**CUTC (Copper homeostasis protein cutC homolog), Bos taurus [H7BWV5]**

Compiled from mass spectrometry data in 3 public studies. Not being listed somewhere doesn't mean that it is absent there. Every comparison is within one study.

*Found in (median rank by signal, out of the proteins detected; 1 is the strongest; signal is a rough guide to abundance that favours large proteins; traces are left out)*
sperm: rank 930 of 2500 (1 study)
submandibular gland: rank 1800 of 3100 (1 study)

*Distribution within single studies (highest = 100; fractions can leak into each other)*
endometrium decellularized extracellular matrix 100, ovarian cortex decellularized extracellular matrix 75, ovarian medulla decellularized extracellular matrix 53, oviduct decellularized extracellular matrix 45

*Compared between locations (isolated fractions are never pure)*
endometrium vs oviduct, in Bos taurus decellularized extracellular matrix: 2.2× higher (n=10)